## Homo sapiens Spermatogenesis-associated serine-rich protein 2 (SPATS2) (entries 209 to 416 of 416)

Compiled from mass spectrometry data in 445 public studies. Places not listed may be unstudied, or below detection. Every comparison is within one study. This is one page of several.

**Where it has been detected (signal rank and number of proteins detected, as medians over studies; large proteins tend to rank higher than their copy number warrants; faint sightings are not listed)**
* KM12 cells; rank 3400 of 5500 (2 studies, 2800 to 4100)
* MNT-1 cells; rank 3500 of 5800 (2 studies, 2200 to 4900)
* SH-SY5Y cells; rank 4200 of 8000 (10 studies, middle half 4000 to 4500)
* A375R cells; rank 3500 of 5600 (1 study)
* cancer-associated fibroblasts; rank 3900 of 6700 (2 studies, 3500 to 4200)
* KM12SM cells; rank 3900 of 6700 (1 study)
* retinal pigment epithelium; rank 4000 of 7100 (1 study)
* prostate cancer cells; rank 4300 of 8400 (2 studies, 4000 to 4600)
* hESC-derived organoids; rank 4000 of 7200 (1 study)
* H4 cells; rank 3400 of 5100 (1 study)
* AsPC-1 cells; rank 3900 of 6700 (1 study)
* LM2 cells; rank 4100 of 7400 (1 study)
* HEL cells; rank 3500 of 5500 (1 study)
* OVCAR-8 cells; rank 3800 of 6300 (2 studies, 3600 to 3900)
* melanoma cells; rank 4100 of 7400 (1 study)
* HFF-1 cells; rank 4100 of 7200 (2 studies, 3700 to 4400)
* brain endothelial cells; rank 4400 of 8500 (1 study)
* COR-L24 cells; rank 4400 of 8500 (1 study)
* HT-29 cells; rank 4400 of 8300 (4 studies, 2800 to 5800)
* HFFF-TERT fibroblasts; rank 4000 of 6900 (2 studies, 3700 to 4300)
* HaCaT cells (Homo sapiens with Human alphaherpesvirus 1); rank 3700 of 5800 (1 study)
* lymphoma cell lines; rank 4600 of 9100 (1 study)
* Hs 578T cells; rank 3600 of 5500 (1 study)
* iPSC-derived neural cells; rank 4400 of 8300 (1 study)
* HFFF-TERT fibroblasts (Homo sapiens with Vaccinia virus); rank 4100 of 6900 (2 studies, 3900 to 4200)
* pancreatic tumor; rank 4400 of 8200 (2 studies, 4400 to 4500)
* HepG2 cells; rank 4400 of 8000 (10 studies, middle half 3800 to 4700)
* OVCAR-3 cells; rank 4600 of 8700 (2 studies, 3300 to 5900)
* ovarian tumor; rank 4200 of 7300 (1 study)
* U937 cells; rank 4200 of 7300 (1 study)
* kidney endothelial cells; rank 4600 of 8500 (1 study)
* blood outgrowth endothelial cells; rank 4600 of 8300 (1 study)
* cerebral organoids; rank 4200 of 7200 (4 studies, 3600 to 5100)
* K562 cells; rank 4400 of 7700 (6 studies, 3200 to 5100)
* Merkel cell carcinoma xenograft tumor (Homo sapiens with Mus musculus); rank 5200 of 11000 (1 study)
* LNCaP cells; rank 4400 of 7700 (2 studies, 3500 to 5400)
* SNU-C5 cells (Homo sapiens with Escherichia coli); rank 4800 of 9100 (1 study)
* DU145 cells; rank 4000 of 6200 (2 studies, 3800 to 4200)
* Mast97 cells; rank 4700 of 8700 (1 study)
* neural progenitor cells; rank 4400 of 7500 (2 studies, 4200 to 4600)
* SUM159PT cells; rank 4300 of 7200 (1 study)
* SNU-C5 cells; rank 4600 of 8000 (1 study)
* dermal fibroblasts; rank 4300 of 7200 (2 studies, 2900 to 5800)
* A549-ACE2 cells (Homo sapiens with Severe acute respiratory syndrome-related coronavirus); rank 3900 of 5700 (1 study)
* lung endothelial cells; rank 4700 of 8500 (1 study)
* BLM cells; rank 4500 of 7700 (1 study)
* GSC456 glioblastoma stem cells; rank 4300 of 7000 (1 study)
* SK-MEL-2 cells; rank 4600 of 8000 (1 study)
* Jurkat cells; rank 4800 of 8400 (2 studies, 4100 to 5400)
* LS1034 cells; rank 4600 of 7900 (1 study)
* GP2d cells; rank 4300 of 6700 (1 study)
* LP-1 cells; rank 4700 of 8100 (1 study)
* cardiac endothelial cells; rank 4800 of 8400 (1 study)
* HEK293 cells; rank 4600 of 7500 (17 studies, middle half 3800 to 4900)
* umbilical vein endothelial cells; rank 4000 of 5900 (3 studies, 3400 to 4100)
* glioblastoma cells; rank 4900 of 8700 (2 studies, 3500 to 6400)
* SET-2 cells; rank 4100 of 5900 (1 study)
* NCI-H1568 cells; rank 4500 of 7200 (1 study)
* liver endothelial cells; rank 4900 of 8400 (1 study)
* osteoblasts; rank 4500 of 7100 (1 study)
* germinal vesicle oocytes; rank 4100 of 6000 (1 study)
* IMR-90 cells; rank 4600 of 7500 (1 study)
* HMy2.C1R cells; rank 4700 of 7700 (1 study)
* pancreatic neuroendocrine neoplasm; rank 4500 of 7000 (1 study)
* SEM cells; rank 4900 of 8100 (1 study)
* OECM-1 cells; rank 4400 of 6700 (1 study)
* lung tumor; rank 4500 of 6800 (2 studies, 4400 to 4500)
* KM12C cells; rank 4500 of 6800 (1 study)
* medulloblastoma; rank 4600 of 7200 (1 study)
* KCNR cells; rank 5200 of 8700 (1 study)
* gastric cancer cell lines; rank 4800 of 7500 (1 study)
* MAST109 cells; rank 5200 of 8700 (1 study)
* DLD-1 cells; rank 5500 of 9300 (2 studies, 5400 to 5500)
* HEK293 Flp-In cells; rank 5200 of 8400 (1 study)
* iPSC-derived astrocytes (Homo sapiens with JC polyomavirus); rank 5000 of 7600 (1 study)
* placenta barrier model; rank 4900 of 7000 (1 study)
* NCI-H1975 cells; rank 5200 of 7900 (1 study)
* prefrontal cortex; rank 5500 of 8500 (1 study)
* trophectoderm-like cells; rank 5500 of 8600 (1 study)
* head and neck squamous cell carcinoma tumor; rank 5700 of 9200 (1 study)
* lung; rank 5900 of 9800 (2 studies, 5300 to 6500)
* lentoid bodies; rank 5800 of 8700 (1 study)
* colorectal tumor; rank 6200 of 10000 (1 study)
* Flp-In T-REx 293 cells; rank 5700 of 8300 (1 study)
* NCI-H660 cells; rank 6500 of 9500 (1 study)

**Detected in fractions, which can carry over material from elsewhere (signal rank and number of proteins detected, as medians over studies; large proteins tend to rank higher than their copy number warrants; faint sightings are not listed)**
* virions (Zaire ebolavirus with Homo sapiens); rank 700 of 3300 (1 study)
* NGP cells, plasma membrane; rank 1000 of 5500 (1 study)
* glioblastoma cells, mitochondria-associated membranes; rank 1400 of 7500 (1 study)
* Huh7 cells, cytoplasm; rank 1300 of 5700 (1 study)
* fibroblasts, organelles (Homo sapiens with Murine respirovirus); rank 1800 of 6700 (1 study)
* fibroblasts, organelles; rank 1900 of 6700 (1 study)

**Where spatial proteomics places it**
* nucleus (UniProt gives cytoplasm); NCI-H1568 cells, NCI-H1975 cells, NCI-H2009 cells, NCI-H727 cells, SGBS adipocytes
* high-density nucleosol, including ribosome; HCC827 cells, MCF7 cells, NCI-H322 cells, U251 cells

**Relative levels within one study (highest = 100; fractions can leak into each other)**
* pleura cancer cell lines 100, thyroid cancer cells 54, autonomic ganglia cancer cell lines 53, bone cancer cell lines 43, down to endometrium cancer cell lines 28
* LCC2 cells 100, HCC1187 cells 92, BT-549 cells 88, HCC1569 cells 85, down to HCC1954 cells 48
* T47D cells 100, MCF7 cells 85, BT-20 cells 70, MDA-MB-157 cells 69, down to SUM149PT cells 47
* BT-549 cells 100, MDA-MB-453 cells 92, HCC1937 cells 79, SUM185PE cells 63, down to HCC2157 cells 45
* RKO cells 100, HT-29 cells 77, induced pluripotent stem cells 39
* CCRF-SB cells 100, 697 cells 99, RCH-ACV cells 99, COG-LL-356h cells 91, down to MOLT-13 cells 36
* KYSE-270 cells 100, TT cells 94, COR-L24 cells 80, SU.86.86 cells 29
* HUVEC 100, iPSC-derived endothelial cells 60, induced pluripotent stem cells 25
* SK-N-AS cells 100, CAL-33 cells 54, HEK293T cells 44, Jurkat cells 16
* HCT116 cells 100, U2OS cells 86, RPE1 cells 78, HEK293T cells 39
* HLE cells 100, HLF cells 89, PH5CH hepatocytes 74, HuH-1 cells 67, down to SNU-387 cells 21
* NCI-H2030 cells 100, SK-MEL-147 cells 62, MCF7 cells 57, LPS141 cells 55, down to K562 cells 15
* SW1990 cells 100, PANC-1 cells 34, HPAC cells 29, Panc 10.05 cells 22, down to MIA PaCa-2 cells 15
* HLE cells 100, HLF cells 88, PH5CH-LTm cells 88, PH5CM-LTb1 cells 82, down to SNU-387 cells 21

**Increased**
* primary B cells isolated from human peripheral blood and cultured; EBV infection (2 days) vs uninfected: 1.9x (n=3)
* primary B cells isolated from human peripheral blood and cultured; EBV infection (4 days) vs uninfected: 3.3x (n=3)
* primary B cells isolated from human peripheral blood and cultured; EBV infection (7 days) vs uninfected: 4.4x (n=3)
* primary B cells isolated from human peripheral blood and cultured; EBV infection (14 days) vs uninfected: 5.7x (n=3)
* primary B cells isolated from human peripheral blood and cultured; EBV infection (28 days) vs uninfected: 7.1x (n=3)
* human H460 lung cancer cells; TM9SF2 knockdown vs non-targeting shRNA control: 1.8x (n=3)
* human HCC827 lung adenocarcinoma cells; gefitinib-resistant HCC827/GR vs parental HCC827: 1.9x (n=3)
* human HCCLM3 hepatocellular carcinoma cells; TGFB1 (10 ng/mL, 48 h) vs untreated: 2.4x (n=3)
* human HCT-116 colon cancer cells; CB039 (24 h) vs DMSO: 1.6x (n=4)
* human HCT116 colorectal cancer cells; CSC-enriched spheroids in serum-free 3D culture vs adherent parental cells in serum-containing medium: 1.9x (n=3)
* human HT-1080 cells; NCGC-6782 (1 µM, 24 h) vs DMSO: 1.5x (n=4)
* induced hepatocytes differentiated from human iPSCs in culture vs human induced pluripotent stem cells; induced hepatocytes vs iPSCs, both control: 2.2x (n=5)
* human iPSC-derived endothelial cells vs human induced pluripotent stem cells; iPSC-derived endothelial cells (day 21) vs undifferentiated iPSCs: 2.5x (n=3)
* lung tissue of non-small cell lung cancer patients; lung tumor vs normal tumor-adjacent tissue: 2.5x (n=25)
* human MCF-7 breast cancer cells; FGF2 (24 h) vs control: 1.6x (n=3)
* human MCF-7 breast cancer cells; FGF4 (24 h) vs control: 1.7x (n=3)
* human MCF-7 breast cancer cells FACS-sorted from 3D spheroids; co-culture with neural progenitor cells vs spheroids alone: 1.4x (n=4)
* human NB1 neuroblastoma cells; ALKAL2 (24 h) vs untreated: 1.3x (n=2)
* human induced pluripotent stem cell-derived retinal pigment epithelium monolayers; 48 h after enzymatic dissociation vs undissociated monolayer: 1.5x (n=3)
* human RPE1 cells arrested in G1 with palbociclib; enlarged cells vs contact-inhibited cells, both in palbociclib for 6 days: 1.4x (n=3)
* human SKOV3-IP1 ovarian cancer cells; 500 nM decitabine vs untreated: 1.6x (n=3)
* human VCaP prostate cancer cells after 2 days in hormone-deprived medium; 1 nM R1881 for 28 h vs DMSO: 1.6x (n=3)

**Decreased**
* human 22Rv1 prostate cancer cells; PeS-9 (4 µM, 48 h) vs DMSO vehicle: 1.6x (n=3)
* human A375 melanoma cells; CR-1-31-B (10 nM, 36 h) vs DMSO: 1.5x (n=4)
* brain organoids derived from human induced pluripotent stem cells; prototypic OROV BeAn infection vs mock: 1.6x (n=3)
* differentiated epithelial cells of human colon organoids grown in vitro vs stem cells of human colon organoids grown in vitro; differentiated cells vs stem cells: 1.8x (n=3)
* primary human coronary artery endothelial cells cultured for 7 days; 1% O2 vs 20% O2 for 7 days: 2x (n=5)
* 10-week cortical organoids differentiated from human induced pluripotent stem cells vs human induced pluripotent stem cells (UCLiOO017-A-1 line); cortical organoids (IDMA medium) vs undifferentiated iPSCs: 3.4x (n=3)
* adipocytes differentiated in culture from stromal vascular fraction cells of human subcutaneous adipose tissue; rosiglitazone vs solvent control: 2x (n=7)
* FACS-sorted erythroid cells from in vitro differentiation of human CD34+ hematopoietic stem and progenitor cells; polychromatophilic stage vs late basophilic stage: 1.6x (n=4)
* human HEK293T cells; cysteine-free medium vs complete medium (24 h): 2.3x (n=4)
* human HEK293T cells; MG132 vs DMSO in complete medium: 1.5x (n=4)
* human HFFF-TERT telomerase-immortalised foreskin fibroblasts; MVA infection with cytosine arabinoside (18 h) vs mock-infected: 1.4x (n=2)
* human HMC3 microglial cells; Torin2 (24 h) vs DMSO: 2.1x (n=3)
* human HT-1080 fibrosarcoma cells; miR-940 overexpression vs control pre-miR transfection: 1.5x (n=4)
* human HT-1080 cells; PSTK knockout vs wild type: 1.8x (n=5)
* human HT-1080 cells; PSTK knockout vs wild type, both treated with BSO: 1.7x (n=5)
* H9 human embryonic stem cells differentiating into induced neurons by NGN2 induction; day 10 vs day 0 of neuronal differentiation: 1.3x (n=2)
* human iPSC-derived cells carrying doxycycline-inducible NGN2, cultured feeder-free; day 14 of neuronal induction vs undifferentiated iPSCs: 1.7x (n=3)
* decellularized extracellular matrix deposited by iPSC-derived cardiac fibroblasts; pro-fibrotic conditions (no bFGF, higher seeding density) vs control (bFGF): 2.3x (n=3)
* human iPSC-derived cardiomyocytes; day 60 vs day 5 of maturation, cTnC D65A mutant: quantified only in D65A day 5 (n=3)
* human KOLF2.1J iPSCs differentiated into neurons in culture; day 14 of neuronal differentiation vs undifferentiated iPSCs: 1.6x (n=5)
* human KOLF2.1J iPSCs differentiated into neurons in culture; day 21 of neuronal differentiation vs undifferentiated iPSCs: 1.6x (n=5)
* human KOLF2.1J iPSCs differentiated into neurons in culture; day 28 of neuronal differentiation vs undifferentiated iPSCs: 1.8x (n=5)
* human K029A melanoma cells; chronic BRAF-inhibitor resistant vs parental, both DMSO-treated: 1.9x (n=3)
* immortalized human KM155C25 skeletal muscle satellite cells; differentiation day 1 (24 h) vs proliferating myoblasts (day -1): 1.3x (n=3)
* immortalized human KM155C25 skeletal muscle satellite cells; differentiation day 2 (48 h) vs proliferating myoblasts (day -1): 1.5x (n=3)
* immortalized human KM155C25 skeletal muscle satellite cells; differentiation day 3 (72 h) vs proliferating myoblasts (day -1): 1.5x (n=3)
* immortalized human KM155C25 skeletal muscle satellite cells; differentiation day 4 (96 h) vs proliferating myoblasts (day -1): 1.3x (n=3)
* human LNCaP cells; compound T (48 h) vs DMSO: 1.5x (n=3)
* human MCF-7 breast cancer cells; Melbourne Medium vs conventional DMEM, both in 2D culture: 1.7x (n=4)
* human MCF-7 breast cancer cells; human plasma-like medium vs conventional DMEM, both in 2D culture: 1.7x (n=4)
* human MDA-MB-231 triple-negative breast cancer cells; radioresistant vs parental (radiosensitive): 5.2x (n=3)
* primary human myotubes differentiated in culture from skeletal muscle myoblasts in serum-free medium; day 10 vs day 1 of differentiation, with IGF1: 1.9x (n=4)
* human NB1 neuroblastoma cells; ALKAL2 with lorlatinib vs ALKAL2 alone, 24 h: 1.5x (n=2)
* human NCI-H1944 lung adenocarcinoma cells; IFN-γ (48 h) vs no IFN-γ, both with negative control siRNA: 1.3x (n=3)
* human NCI-H1944 lung adenocarcinoma cells; IFN-γ (48 h) vs no IFN-γ, both with PTP4A1 siRNA: 1.4x (n=3)
* human OMM2.5 uveal melanoma cells expressing Cas9 with a doxycycline-inducible CDS2 sgRNA; doxycycline-induced CDS2 knockout vs DMSO vehicle: 1.4x (n=3)
* human PaTu-8988T pancreatic cancer cells; 5 uM brequinar (24 h) vs DMSO: 1.4x (n=3)
* human PC3 cells; compound T (48 h) vs DMSO: 1.6x (n=3)
* human ReNcell neural stem cells differentiated into neurons; day 8 vs day 0 of neuronal induction, 2D culture: 1.6x (n=2)
* human ReNcell neural stem cells differentiated into neurons; day 18 vs day 0 of neuronal induction, 2D culture: 1.5x (n=2)
* human SW1222 colorectal cancer cells; hypoxia vs normoxia, both at pH 6.4: 1.7x (n=3)

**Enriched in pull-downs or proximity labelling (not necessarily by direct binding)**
* anti-HA pull-downs from human A549 cells expressing HA-tagged viral proteins; HA-SARS-CoV ORF9b pull-down vs control pull-down: quantified only in SARS ORF9b (n=4)
* RNA pull-downs from nuclear extract of human cultured cells; AMANZI G RNA pull-down vs sense control RNA pull-down: quantified only in AMANZI G (n=3)
* tagged-bait pull-downs from human Flp-In T-REx 293 cells; ADAR1 p110 wild-type bait vs GFP control bait, no interferon: quantified only in p110 WT untreated (n=3)
* tagged-bait pull-downs from human Flp-In T-REx 293 cells; ADAR1 p110 wild-type bait vs GFP control bait, interferon treated: quantified only in p110 WT IFN (n=3)
* tagged-bait pull-downs from human Flp-In T-REx 293 cells; ADAR1 p150 wild-type bait vs GFP control bait, interferon treated: quantified only in p150 WT IFN (n=3)
* streptavidin pull-downs of biotinylated proteins from human HCT116 cells; BioID2-CLUH vs GFP-BioID2: 4.9x (n=3)
* anti-DDX5 immunoprecipitates from human HCT116 cells; DDX5 IP vs IgG IP, mock-infected: quantified only in Mock DDX5 (n=2)
* anti-DDX5 immunoprecipitates from human HCT116 cells; DDX5 IP vs IgG IP, SINV-infected: quantified only in SINV DDX5 (n=3)
* anti-IGF2BP3 or control IgG immunoprecipitates from human HCT116 cells; anti-IGF2BP3 pull-down vs control IgG, DMSO vehicle: quantified only in IGF2BP3 DMSO (n=3)
* anti-IGF2BP3 or control IgG immunoprecipitates from human HCT116 cells; anti-IGF2BP3 pull-down vs control IgG, tunicamycin: quantified only in IGF2BP3 tunicamycin (n=3)
* anti-IGF2BP3 or control IgG immunoprecipitates from human HCT116 cells; anti-IGF2BP3 pull-down with RNase wash vs control IgG, DMSO vehicle: quantified only in IGF2BP3 DMSO RNase (n=3)
* anti-GFP pull-downs from human HCT116 cells; TSR1-GFP pull-down vs untagged control: 5.2x (n=3)
* anti-GFP pull-downs from human HEK293 cells expressing ZCCHC4-GFP vs anti-GFP pull-downs from human HEK293 cells expressing GFP; ZCCHC4-GFP pull-down vs GFP alone: quantified only in ZCCHC4-GFP (n=6)
* StrepTactin pull-downs from human HEK293 Flp-In T-REx cells; G73,74A FUBI-eS30-StHA pull-down vs HASt-GFP pull-down: quantified only in G73,74A mutant (n=3)
* streptavidin pull-downs of biotinylated proteins from human Flp-In T-REx HEK293 cells; TurboID-SCAPER pull-down vs untagged cells, both with combretastatin A4: 4x (n=2)
* anti-ADAR1 pull-downs from human Flp-In T-REx 293 cells vs anti-IgG pull-downs from human Flp-In T-REx 293 cells; anti-ADAR1 IP vs IgG IP: quantified only in ADAR1 IP (n=6)
* endogenous immunopurifications from human HEK293A cells; YAP1 antibody IP in parental cells vs YAP1 antibody IP in YAP1 knockout cells: quantified only in YAP1 IP (n=3)
* immunoprecipitates from Dicer-knockout HEK293T cells stably expressing FLAG-HA-tagged human DICER; anti-HA DICER IP vs anti-MYC control IP, both mock-infected: 4.7x (n=3, technical repeats)
* human 293T cells; organic solvent extraction of cross-linked nucleic acid-protein complexes vs total cell lysate: 3.5x (n=3)
* anti-FLAG pull-downs from human HEK293T cells transfected with N-terminal Strep-Flag-tagged constructs; CEP70 CC1-2 fragment pull-down vs RAF1 control pull-down: quantified only in CEP70 CC1-2 (n=6)
* RNA pull-downs from differentiated primary human skeletal muscle myotubes; TMEM9B-AS1 RNA pull-down vs negative control RNA pull-down: quantified only in TMEM9B-AS1 RNA (n=3)
* pull-downs from human TREx-BCBL1-RTA B cell lymphoma cells latently infected with KSHV; anti-SFPQ pull-down vs IgG pull-down, latent cells: 8.6x (n=2)
* GFP-Trap pull-downs from human U2OS cells with doxycycline-inducible GFP-FAM111 constructs; GFP-FAM111A wild type with doxycycline vs no doxycycline: quantified only in FAM111A WT (n=3)
* anti-ARID1A co-immunoprecipitations from human UROtsa urothelial cells; ARID1A antibody pull-down vs IgG control: quantified only in ARID1A IP (n=3)

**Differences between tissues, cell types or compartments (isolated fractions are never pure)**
* Homo sapiens; cultured fibroblasts vs cultured keratinocytes: 6.3x lower (n=5)
* Homo sapiens; hepatic stellate cells vs hepatocytes: quantified only in Stellate cells (n=3)
* Homo sapiens; HepG2 cells vs PH5CH hepatocytes: 2.1x lower (n=3)
* Homo sapiens; HT-29 cells vs iPSCs: 1.7x higher (n=3)
* Homo sapiens; HUVECs vs iPSCs: 3.9x higher (n=3)
* Homo sapiens; PC3 vs 22RV1 cells, both vehicle controls in full medium: 2x higher (n=2)
* Homo sapiens; RKO cells vs iPSCs: 2.5x higher (n=3)

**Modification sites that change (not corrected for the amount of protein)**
* S124 phosphorylation (Q86XZ4): human PANC-1 pancreatic carcinoma cells; vvDD-IL2 vaccinia virus infection vs mock: 1.8x higher (n=4)
* S190 phosphorylation (Q86XZ4): human cardiac myocytes (HCM) in culture; 10% serum (10 min) vs untreated: 1.7x lower (n=4)
* S219 phosphorylation (Q86XZ4): human cardiac myocytes (HCM) in culture; 10% serum (10 min) vs untreated: 4.8x higher (n=4)
* S219 phosphorylation (Q86XZ4): human ML-1 cells; 10% serum (10 min) vs untreated: 7.7x higher (n=4)
* S219 phosphorylation (Q86XZ4): human retinal pigment epithelial cells; USP7 inhibitor (4 h) vs untreated: 1.4x higher (n=2)
* S219 phosphorylation (Q86XZ4): human retinal pigment epithelial cells; okadaic acid vs untreated: 2.5x higher (n=3)
* S480 phosphorylation (Q86XZ4): human OVCAR5 ovarian cancer cells; cisplatin for 24 h vs untreated, V5-CT45 cells: quantified only in CT45 untreated (n=4)